**Mus musculus Gm10653, Small ribosomal subunit protein uS5**

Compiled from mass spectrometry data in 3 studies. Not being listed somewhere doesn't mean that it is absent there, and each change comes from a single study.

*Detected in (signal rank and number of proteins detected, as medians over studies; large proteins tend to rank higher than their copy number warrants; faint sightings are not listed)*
- tendon | #780 of 2300 (1 study)
- somites | #2000 of 7800 (1 study)
- anterior presomitic mesoderm | #2200 of 7800 (1 study)
- posterior presomitic mesoderm | #2300 of 7800 (1 study)

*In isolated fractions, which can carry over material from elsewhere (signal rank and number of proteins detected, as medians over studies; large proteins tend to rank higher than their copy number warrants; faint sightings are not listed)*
- striatum, synaptosomes | #1800 of 7800 (1 study)